**LOC107918987 – SNAP25 homologous protein SNAP30, Gossypium hirsutum [A0A1U8KTH9]**

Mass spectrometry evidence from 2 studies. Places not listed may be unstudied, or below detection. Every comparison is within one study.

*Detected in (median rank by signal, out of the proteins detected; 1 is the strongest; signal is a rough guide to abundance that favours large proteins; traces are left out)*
• mature pollen; #200 of 4400 (1 study)
• pollen; #420 of 810 (1 study)
• pollen, binucleate microspore stage; #1800 of 4500 (1 study)
• pollen, uninucleate microspore stage; #1900 of 4400 (1 study)
• pollen, tetrad stage; #2400 of 4400 (1 study)